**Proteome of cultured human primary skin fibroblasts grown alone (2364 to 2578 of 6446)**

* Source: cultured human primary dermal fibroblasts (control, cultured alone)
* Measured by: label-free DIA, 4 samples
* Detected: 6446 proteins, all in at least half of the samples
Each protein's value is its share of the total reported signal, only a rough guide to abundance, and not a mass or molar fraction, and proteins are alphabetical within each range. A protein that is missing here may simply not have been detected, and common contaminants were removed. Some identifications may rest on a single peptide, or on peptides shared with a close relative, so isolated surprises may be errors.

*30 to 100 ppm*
{"gene": "ABCD3", "accession": "P28288", "protein": "ATP-binding cassette sub-family D member 3"}
{"gene": "ABHD10", "accession": "Q9NUJ1", "protein": "Palmitoyl-protein thioesterase ABHD10, mitochondrial"}
{"gene": "ABHD12", "accession": "Q8N2K0", "protein": "Lysophosphatidylserine lipase ABHD12"}
{"gene": "ABRAXAS2", "accession": "Q15018", "protein": "BRISC complex subunit Abraxas 2"}
{"gene": "ACOT13", "accession": "Q9NPJ3", "protein": "Acyl-coenzyme A thioesterase 13"}
{"gene": "ACTR10", "accession": "Q9NZ32", "protein": "Actin-related protein 10"}
{"gene": "AP4E1", "accession": "Q9UPM8", "protein": "AP-4 complex subunit epsilon-1"}
{"gene": "ARL6IP4", "accession": "Q66PJ3", "protein": "ADP-ribosylation factor-like protein 6-interacting protein 4"}
{"gene": "ARMCX2", "accession": "Q7L311", "protein": "Armadillo repeat-containing X-linked protein 2"}
{"gene": "ARPIN", "accession": "Q7Z6K5", "protein": "Arpin"}
{"gene": "ATG3", "accession": "Q9NT62", "protein": "Ubiquitin-like-conjugating enzyme ATG3"}
{"gene": "ATP13A1", "accession": "Q9HD20", "protein": "Endoplasmic reticulum transmembrane helix translocase"}
{"gene": "ATP6V1D", "accession": "Q9Y5K8", "protein": "V-type proton ATPase subunit D"}
{"gene": "BASP1", "accession": "P80723", "protein": "Brain acid soluble protein 1"}
{"gene": "BCCIP", "accession": "Q9P287", "protein": "BRCA2 and CDKN1A-interacting protein"}
{"gene": "CAB39", "accession": "Q9Y376", "protein": "Calcium-binding protein 39"}
{"gene": "CAPNS1", "accession": "P04632", "protein": "Calpain small subunit 1"}
{"gene": "CASK", "accession": "O14936", "protein": "Peripheral plasma membrane protein CASK"}
{"gene": "CASP8", "accession": "Q14790", "protein": "Caspase-8"}
{"gene": "CBX5", "accession": "P45973", "protein": "Chromobox protein homolog 5"}
{"gene": "CCNA2", "accession": "P20248", "protein": "Cyclin-A2"}
{"gene": "CD2BP2", "accession": "O95400", "protein": "CD2 antigen cytoplasmic tail-binding protein 2"}
{"gene": "CDC42EP4", "accession": "Q9H3Q1", "protein": "Cdc42 effector protein 4"}
{"gene": "CDK11B", "accession": "P21127", "protein": "Cyclin-dependent kinase 11B"}
{"gene": "CDK5", "accession": "Q00535", "protein": "Cyclin-dependent kinase 5"}
{"gene": "CENPF", "accession": "P49454", "protein": "Centromere protein F"}
{"gene": "CFAP20", "accession": "Q9Y6A4", "protein": "Cilia- and flagella-associated protein 20"}
{"gene": "CHTOP", "accession": "Q9Y3Y2", "protein": "Chromatin target of PRMT1 protein"}
{"gene": "CLIP2", "accession": "Q9UDT6", "protein": "CAP-Gly domain-containing linker protein 2"}
{"gene": "CNPY2", "accession": "Q9Y2B0", "protein": "Protein canopy homolog 2"}
{"gene": "COPS5", "accession": "Q92905", "protein": "COP9 signalosome complex subunit 5"}
{"gene": "COPS6", "accession": "Q7L5N1", "protein": "COP9 signalosome complex subunit 6"}
{"gene": "CRIP2", "accession": "P52943", "protein": "Cysteine-rich protein 2"}
{"gene": "CRYBG1", "accession": "Q9Y4K1", "protein": "Beta/gamma crystallin domain-containing protein 1"}
{"gene": "CSNK1D", "accession": "P48730", "protein": "Casein kinase I isoform delta"}
{"gene": "CSTF3", "accession": "Q12996", "protein": "Cleavage stimulation factor subunit 3"}
{"gene": "CTNNBL1", "accession": "Q8WYA6", "protein": "Beta-catenin-like protein 1"}
{"gene": "CTSA", "accession": "P10619", "protein": "Lysosomal protective protein"}
{"gene": "CTSC", "accession": "P53634", "protein": "Dipeptidyl peptidase 1"}
{"gene": "CUL1", "accession": "Q13616", "protein": "Cullin-1"}
{"gene": "DCTD", "accession": "P32321", "protein": "Deoxycytidylate deaminase"}
{"gene": "DDX54", "accession": "Q8TDD1", "protein": "ATP-dependent RNA helicase DDX54"}
{"gene": "DENR", "accession": "O43583", "protein": "Density-regulated protein"}
{"gene": "DNAJB4", "accession": "Q9UDY4", "protein": "DnaJ homolog subfamily B member 4"}
{"gene": "DNAJC1", "accession": "Q96KC8", "protein": "DnaJ homolog subfamily C member 1"}
{"gene": "DNPH1", "accession": "O43598", "protein": "5-hydroxymethyl-dUMP N-hydrolase"}
{"gene": "DPY19L1", "accession": "Q2PZI1", "protein": "Protein C-mannosyl-transferase DPY19L1"}
{"gene": "EBNA1BP2", "accession": "Q99848", "protein": "Probable rRNA-processing protein EBP2"}
{"gene": "EIF2B5", "accession": "Q13144", "protein": "Translation initiation factor eIF2B subunit epsilon"}
{"gene": "EIF3J", "accession": "O75822", "protein": "Eukaryotic translation initiation factor 3 subunit J"}
{"gene": "EIF3K", "accession": "Q9UBQ5", "protein": "Eukaryotic translation initiation factor 3 subunit K"}
{"gene": "ELOVL1", "accession": "Q9BW60", "protein": "Very long chain fatty acid elongase 1"}
{"gene": "EML2", "accession": "O95834", "protein": "Echinoderm microtubule-associated protein-like 2"}
{"gene": "ENSEMBL:ENSBTAP00000033053", "accession": "ENSEMBL:ENSBTAP00000033053", "protein": "(Bos taurus) 15 kDa protein"}
{"gene": "ERG28", "accession": "Q9UKR5", "protein": "Ergosterol biosynthetic protein 28 homolog"}
{"gene": "EXOC3", "accession": "O60645", "protein": "Exocyst complex component 3"}
{"gene": "EXOC6B", "accession": "Q9Y2D4", "protein": "Exocyst complex component 6B"}
{"gene": "EXOC7", "accession": "Q9UPT5", "protein": "Exocyst complex component 7"}
{"gene": "EXOSC10", "accession": "Q01780", "protein": "Exosome complex component 10"}
{"gene": "EXOSC2", "accession": "Q13868", "protein": "Exosome complex component RRP4"}
{"gene": "EXOSC3", "accession": "Q9NQT5", "protein": "Exosome complex component RRP40"}
{"gene": "FAF1", "accession": "Q9UNN5", "protein": "FAS-associated factor 1"}
{"gene": "FAM114A2", "accession": "Q9NRY5", "protein": "Protein FAM114A2"}
{"gene": "FAM193A", "accession": "P78312", "protein": "Protein FAM193A"}
{"gene": "FECH", "accession": "P22830", "protein": "Ferrochelatase, mitochondrial"}
{"gene": "FITM2", "accession": "Q8N6M3", "protein": "Acyl-coenzyme A diphosphatase FITM2"}
{"gene": "FMR1", "accession": "Q06787", "protein": "Fragile X messenger ribonucleoprotein 1"}
{"gene": "GEMIN5", "accession": "Q8TEQ6", "protein": "Gem-associated protein 5"}
{"gene": "GGH", "accession": "Q92820", "protein": "Gamma-glutamyl hydrolase"}
{"gene": "GJA1", "accession": "P17302", "protein": "Gap junction alpha-1 protein"}
{"gene": "GK", "accession": "P32189", "protein": "Glycerol kinase"}
{"gene": "GLUL", "accession": "P15104", "protein": "Glutamine synthetase"}
{"gene": "GNA13", "accession": "Q14344", "protein": "Guanine nucleotide-binding protein subunit alpha-13"}
{"gene": "GNPTG", "accession": "Q9UJJ9", "protein": "N-acetylglucosamine-1-phosphotransferase subunit gamma"}
{"gene": "GOLGA5", "accession": "Q8TBA6", "protein": "Golgin subfamily A member 5"}
{"gene": "GOLGB1", "accession": "Q14789", "protein": "Golgin subfamily B member 1"}
{"gene": "GORASP2", "accession": "Q9H8Y8", "protein": "Golgi reassembly-stacking protein 2"}
{"gene": "GPAA1", "accession": "O43292", "protein": "GPI-anchor transamidase component GPAA1"}
{"gene": "GPR108", "accession": "Q9NPR9", "protein": "Protein GPR108"}
{"gene": "GPSM1", "accession": "Q86YR5", "protein": "G-protein-signaling modulator 1"}
{"gene": "GPX4", "accession": "P36969", "protein": "Phospholipid hydroperoxide glutathione peroxidase GPX4"}
{"gene": "GRN", "accession": "P28799", "protein": "Progranulin"}
{"gene": "GRPEL1", "accession": "Q9HAV7", "protein": "GrpE protein homolog 1, mitochondrial"}
{"gene": "GRSF1", "accession": "Q12849", "protein": "G-rich sequence factor 1"}
{"gene": "GRWD1", "accession": "Q9BQ67", "protein": "Glutamate-rich WD repeat-containing protein 1"}
{"gene": "GSK3B", "accession": "P49841", "protein": "Glycogen synthase kinase-3 beta"}
{"gene": "HEG1", "accession": "Q9ULI3", "protein": "Protein HEG homolog 1"}
{"gene": "HIGD1A", "accession": "Q9Y241", "protein": "HIG1 domain family member 1A, mitochondrial"}
{"gene": "IGF2BP3", "accession": "O00425", "protein": "Insulin-like growth factor 2 mRNA-binding protein 3"}
{"gene": "IMP3", "accession": "Q9NV31", "protein": "U3 small nucleolar ribonucleoprotein protein IMP3"}
{"gene": "ISCU", "accession": "Q9H1K1", "protein": "Iron-sulfur cluster assembly enzyme ISCU"}
{"gene": "IVD", "accession": "P26440", "protein": "Isovaleryl-CoA dehydrogenase, mitochondrial"}
{"gene": "KATNAL2", "accession": "Q8IYT4", "protein": "Katanin p60 ATPase-containing subunit A-like 2"}
{"gene": "KCT2", "accession": "Q8NC54", "protein": "Keratinocyte-associated transmembrane protein 2"}
{"gene": "KDELR1", "accession": "P24390", "protein": "ER lumen protein-retaining receptor 1"}
{"gene": "KPNA4", "accession": "O00629", "protein": "Importin subunit alpha-3"}
{"gene": "LACTB", "accession": "P83111", "protein": "Serine beta-lactamase-like protein LACTB, mitochondrial"}
{"gene": "LARP7", "accession": "Q4G0J3", "protein": "La-related protein 7"}
{"gene": "LIMS2", "accession": "Q7Z4I7", "protein": "LIM and senescent cell antigen-like-containing domain protein 2"}
{"gene": "LPCAT3", "accession": "Q6P1A2", "protein": "Lysophospholipid acyltransferase 5"}
{"gene": "LPXN", "accession": "O60711", "protein": "Leupaxin"}
{"gene": "LRBA", "accession": "P50851", "protein": "Lipopolysaccharide-responsive and beige-like anchor protein"}
{"gene": "LSM2", "accession": "Q9Y333", "protein": "U6 snRNA-associated Sm-like protein LSm2"}
{"gene": "LUZP1", "accession": "Q86V48", "protein": "Leucine zipper protein 1"}
{"gene": "MAP1S", "accession": "Q66K74", "protein": "Microtubule-associated protein 1S"}
{"gene": "MARK3", "accession": "P27448", "protein": "MAP/microtubule affinity-regulating kinase 3"}
{"gene": "ME2", "accession": "P23368", "protein": "NAD-dependent malic enzyme, mitochondrial"}
{"gene": "MGLL", "accession": "Q99685", "protein": "Monoglyceride lipase"}
{"gene": "MICOS13", "accession": "Q5XKP0", "protein": "MICOS complex subunit MIC13"}
{"gene": "MPV17", "accession": "P39210", "protein": "Mitochondrial inner membrane protein Mpv17"}
{"gene": "MRPL55", "accession": "Q7Z7F7", "protein": "Large ribosomal subunit protein mL55"}
{"gene": "MRPS18A", "accession": "Q9NVS2", "protein": "Large ribosomal subunit protein mL66"}
{"gene": "MRPS2", "accession": "Q9Y399", "protein": "Small ribosomal subunit protein uS2m"}
{"gene": "MRPS28", "accession": "Q9Y2Q9", "protein": "Small ribosomal subunit protein bS1m"}
{"gene": "MRRF", "accession": "Q96E11", "protein": "Ribosome-recycling factor, mitochondrial"}
{"gene": "MRTO4", "accession": "Q9UKD2", "protein": "mRNA turnover protein 4 homolog"}
{"gene": "MSH2", "accession": "P43246", "protein": "DNA mismatch repair protein Msh2"}
{"gene": "MTA3", "accession": "Q9BTC8", "protein": "Metastasis-associated protein MTA3"}
{"gene": "NCDN", "accession": "Q9UBB6", "protein": "Neurochondrin"}
{"gene": "NDUFA4", "accession": "O00483", "protein": "Cytochrome c oxidase subunit NDUFA4"}
{"gene": "NDUFS4", "accession": "O43181", "protein": "NADH dehydrogenase [ubiquinone] iron-sulfur protein 4, mitochondrial"}
{"gene": "NFKB1", "accession": "P19838", "protein": "Nuclear factor NF-kappa-B p105 subunit"}
{"gene": "NIPSNAP2", "accession": "O75323", "protein": "Protein NipSnap homolog 2"}
{"gene": "NIPSNAP3A", "accession": "Q9UFN0", "protein": "Protein NipSnap homolog 3A"}
{"gene": "NIT1", "accession": "Q86X76", "protein": "Deaminated glutathione amidase"}
{"gene": "NMI", "accession": "Q13287", "protein": "N-myc-interactor"}
{"gene": "NOL7", "accession": "Q9UMY1", "protein": "U3 small nucleolar RNA-associated protein NOL7"}
{"gene": "NRM", "accession": "Q8IXM6", "protein": "Nurim"}
{"gene": "NUP35", "accession": "Q8NFH5", "protein": "Nucleoporin NUP35"}
{"gene": "NUP58", "accession": "Q9BVL2", "protein": "Nucleoporin p58/p45"}
{"gene": "NXF1", "accession": "Q9UBU9", "protein": "Nuclear RNA export factor 1"}
{"gene": "OSTF1", "accession": "Q92882", "protein": "Osteoclast-stimulating factor 1"}
{"gene": "PAIP1", "accession": "Q9H074", "protein": "Polyadenylate-binding protein-interacting protein 1"}
{"gene": "PARP4", "accession": "Q9UKK3", "protein": "Protein mono-ADP-ribosyltransferase PARP4"}
{"gene": "PARVB", "accession": "Q9HBI1", "protein": "Beta-parvin"}
{"gene": "PAXX", "accession": "Q9BUH6", "protein": "Protein PAXX"}
{"gene": "PEX11B", "accession": "O96011", "protein": "Peroxisomal membrane protein 11B"}
{"gene": "PHF2", "accession": "O75151", "protein": "Lysine-specific demethylase PHF2"}
{"gene": "PIGU", "accession": "Q9H490", "protein": "GPI-anchor transamidase component PIGU"}
{"gene": "PIK3C3", "accession": "Q8NEB9", "protein": "Phosphatidylinositol 3-kinase catalytic subunit type 3"}
{"gene": "PODXL", "accession": "O00592", "protein": "Podocalyxin"}
{"gene": "POLDIP2", "accession": "Q9Y2S7", "protein": "Polymerase delta-interacting protein 2"}
{"gene": "POLR2B", "accession": "P30876", "protein": "DNA-directed RNA polymerase II subunit RPB2"}
{"gene": "PPFIA1", "accession": "Q13136", "protein": "Liprin-alpha-1"}
{"gene": "PPIG", "accession": "Q13427", "protein": "Peptidyl-prolyl cis-trans isomerase G"}
{"gene": "PPP6C", "accession": "O00743", "protein": "Serine/threonine-protein phosphatase 6 catalytic subunit"}
{"gene": "PRKCD", "accession": "Q05655", "protein": "Protein kinase C delta type"}
{"gene": "PRKG1", "accession": "Q13976", "protein": "cGMP-dependent protein kinase 1"}
{"gene": "PRPF3", "accession": "O43395", "protein": "U4/U6 small nuclear ribonucleoprotein Prp3"}
{"gene": "PRPSAP2", "accession": "O60256", "protein": "Phosphoribosyl pyrophosphate synthase-associated protein 2"}
{"gene": "PSMG1", "accession": "O95456", "protein": "Proteasome assembly chaperone 1"}
{"gene": "PTBP3", "accession": "O95758", "protein": "Polypyrimidine tract-binding protein 3"}
{"gene": "PTRH2", "accession": "Q9Y3E5", "protein": "Peptidyl-tRNA hydrolase 2, mitochondrial"}
{"gene": "PUM1", "accession": "Q14671", "protein": "Pumilio homolog 1"}
{"gene": "PYM1", "accession": "Q9BRP8", "protein": "Partner of Y14 and mago"}
{"gene": "RABL6", "accession": "Q3YEC7", "protein": "Rab-like protein 6"}
{"gene": "RAD21", "accession": "O60216", "protein": "Double-strand-break repair protein rad21 homolog"}
{"gene": "RBBP4", "accession": "Q09028", "protein": "Histone-binding protein RBBP4"}
{"gene": "RBMS2", "accession": "Q15434", "protein": "RNA-binding motif, single-stranded-interacting protein 2"}
{"gene": "RDH14", "accession": "Q9HBH5", "protein": "Retinol dehydrogenase 14"}
{"gene": "RIDA", "accession": "P52758", "protein": "2-iminobutanoate/2-iminopropanoate deaminase"}
{"gene": "RNF114", "accession": "Q9Y508", "protein": "E3 ubiquitin-protein ligase RNF114"}
{"gene": "ROMO1", "accession": "P60602", "protein": "Reactive oxygen species modulator 1"}
{"gene": "RRS1", "accession": "Q15050", "protein": "Ribosome biogenesis regulatory protein homolog"}
{"gene": "SCAF4", "accession": "O95104", "protein": "SR-related and CTD-associated factor 4"}
{"gene": "SCAF8", "accession": "Q9UPN6", "protein": "SR-related and CTD-associated factor 8"}
{"gene": "SCFD1", "accession": "Q8WVM8", "protein": "Sec1 family domain-containing protein 1"}
{"gene": "SEL1L", "accession": "Q9UBV2", "protein": "Protein sel-1 homolog 1"}
{"gene": "SET", "accession": "Q01105", "protein": "Protein SET"}
{"gene": "SF3B6", "accession": "Q9Y3B4", "protein": "Splicing factor 3B subunit 6"}
{"gene": "SIDT2", "accession": "Q8NBJ9", "protein": "SID1 transmembrane family member 2"}
{"gene": "SLC25A10", "accession": "Q9UBX3", "protein": "Mitochondrial dicarboxylate carrier"}
{"gene": "SMAD2", "accession": "Q15796", "protein": "Mothers against decapentaplegic homolog 2"}
{"gene": "SMAP1", "accession": "Q8IYB5", "protein": "Stromal membrane-associated protein 1"}
{"gene": "SNRPC", "accession": "P09234", "protein": "U1 small nuclear ribonucleoprotein C"}
{"gene": "SNX5", "accession": "Q9Y5X3", "protein": "Sorting nexin-5"}
{"gene": "SNX8", "accession": "Q9Y5X2", "protein": "Sorting nexin-8"}
{"gene": "SON", "accession": "P18583", "protein": "Protein SON"}
{"gene": "SORD", "accession": "Q00796", "protein": "Sorbitol dehydrogenase"}
{"gene": "SSBP1", "accession": "Q04837", "protein": "Single-stranded DNA-binding protein, mitochondrial"}
{"gene": "STRN", "accession": "O43815", "protein": "Striatin"}
{"gene": "SUN2", "accession": "Q9UH99", "protein": "SUN domain-containing protein 2"}
{"gene": "SURF1", "accession": "Q15526", "protein": "Surfeit locus protein 1"}
{"gene": "SYNE3", "accession": "Q6ZMZ3", "protein": "Nesprin-3"}
{"gene": "SYVN1", "accession": "Q86TM6", "protein": "E3 ubiquitin-protein ligase synoviolin"}
{"gene": "TBCD", "accession": "Q9BTW9", "protein": "Tubulin-specific chaperone D"}
{"gene": "TCF25", "accession": "Q9BQ70", "protein": "Ribosome quality control complex subunit TCF25"}
{"gene": "TES", "accession": "Q9UGI8", "protein": "Testin"}
{"gene": "TIMM22", "accession": "Q9Y584", "protein": "Mitochondrial import inner membrane translocase subunit Tim22"}
{"gene": "TIMM23", "accession": "O14925", "protein": "Mitochondrial import inner membrane translocase subunit Tim23"}
{"gene": "TJP1", "accession": "Q07157", "protein": "Tight junction protein 1"}
{"gene": "TLN2", "accession": "Q9Y4G6", "protein": "Talin-2"}
{"gene": "TMED3", "accession": "Q9Y3Q3", "protein": "Transmembrane emp24 domain-containing protein 3"}
{"gene": "TMEM63A", "accession": "O94886", "protein": "Mechanosensitive cation channel TMEM63A"}
{"gene": "TMOD3", "accession": "Q9NYL9", "protein": "Tropomodulin-3"}
{"gene": "TNFAIP2", "accession": "Q03169", "protein": "Tumor necrosis factor alpha-induced protein 2"}
{"gene": "TOP2A", "accession": "P11388", "protein": "DNA topoisomerase 2-alpha"}
{"gene": "TSG101", "accession": "Q99816", "protein": "Tumor susceptibility gene 101 protein"}
{"gene": "TST", "accession": "Q16762", "protein": "Thiosulfate sulfurtransferase"}
{"gene": "TUBB4A", "accession": "P04350", "protein": "Tubulin beta-4A chain"}
{"gene": "TUBG1", "accession": "P23258", "protein": "Tubulin gamma-1 chain"}
{"gene": "TXNDC12", "accession": "O95881", "protein": "Thioredoxin domain-containing protein 12"}
{"gene": "UBA3", "accession": "Q8TBC4", "protein": "NEDD8-activating enzyme E1 catalytic subunit"}
{"gene": "UBFD1", "accession": "O14562", "protein": "Ubiquitin domain-containing protein UBFD1"}
{"gene": "VAC14", "accession": "Q08AM6", "protein": "Protein VAC14 homolog"}
{"gene": "VPS39", "accession": "Q96JC1", "protein": "Vam6/Vps39-like protein"}
{"gene": "VPS45", "accession": "Q9NRW7", "protein": "Vacuolar protein sorting-associated protein 45"}
{"gene": "VPS51", "accession": "Q9UID3", "protein": "Vacuolar protein sorting-associated protein 51 homolog"}
{"gene": "WASL", "accession": "O00401", "protein": "Actin nucleation-promoting factor WASL"}
{"gene": "WDR43", "accession": "Q15061", "protein": "WD repeat-containing protein 43"}
{"gene": "WDR82", "accession": "Q6UXN9", "protein": "WD repeat-containing protein 82"}
{"gene": "WIZ", "accession": "O95785", "protein": "Protein Wiz"}
{"gene": "XAB2", "accession": "Q9HCS7", "protein": "Pre-mRNA-splicing factor SYF1"}
{"gene": "YLPM1", "accession": "P49750", "protein": "YLP motif-containing protein 1"}
{"gene": "ZFYVE19", "accession": "Q96K21", "protein": "Abscission/NoCut checkpoint regulator"}